## Phaeodactylum tricornutum rps13 (Small ribosomal subunit protein uS13c)

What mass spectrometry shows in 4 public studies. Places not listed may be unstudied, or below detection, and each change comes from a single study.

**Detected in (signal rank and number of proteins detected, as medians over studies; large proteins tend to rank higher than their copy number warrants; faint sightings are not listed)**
* cultured cells [no. 250 of 3100 (4 studies, 200 to 520)]
* cultured cells (Phaeodactylum tricornutum with Marinobacter sp.) [no. 540 of 4300 (1 study)]
* cultured cells (Phaeodactylum tricornutum with Rhodophyticola sp.) [no. 570 of 4600 (1 study)]

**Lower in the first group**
* CpFTSY knockout vs wild type, both acclimated to medium light — Phaeodactylum tricornutum cells acclimated to medium light (200 umol photons m-2 s-1) — 1.6x (n=5)